== Eukaryotic translation initiation factor 2-alpha kinase (PEK), Drosophila melanogaster ==

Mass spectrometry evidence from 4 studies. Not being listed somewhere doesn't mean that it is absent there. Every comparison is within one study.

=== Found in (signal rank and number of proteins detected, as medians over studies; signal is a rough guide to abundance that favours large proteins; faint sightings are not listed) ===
- S2R+ cells; #870 of 4200 (1 study)
- testis; #3400 of 5700 (1 study)

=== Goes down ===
- P. entomophila infection (16 h) vs uninfected [dissected guts of adult female Drosophila melanogaster]: 1.9x (n=5)

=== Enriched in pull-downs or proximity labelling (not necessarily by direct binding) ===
- Golgi Mgat2-TurboID vs cytosolic V5-TurboID labeling [NeutrAvidin pull-downs of biotinylated proteins from fat body of Drosophila melanogaster larvae 6 h after wing imaginal disc ablation]: 17x (n=3)
- ER BirA*G3-ER vs cytosolic V5-TurboID labeling [NeutrAvidin pull-downs of biotinylated proteins from fat body of Drosophila melanogaster larvae 6 h after wing imaginal disc ablation]: 31x (n=3)
- Golgi Mgat2-TurboID vs lacZ without TurboID [NeutrAvidin pull-downs of biotinylated proteins from fat body of Drosophila melanogaster larvae 6 h after wing imaginal disc ablation]: quantified only in Golgi Mgat2-TurboID (n=3)
- Golgi Mgat2-TurboID vs cytosolic V5-TurboID labeling [NeutrAvidin pull-downs of biotinylated proteins from fat body of Drosophila melanogaster larvae 0 h after wing imaginal disc ablation]: 47x (n=3); this study has 3 more such comparisons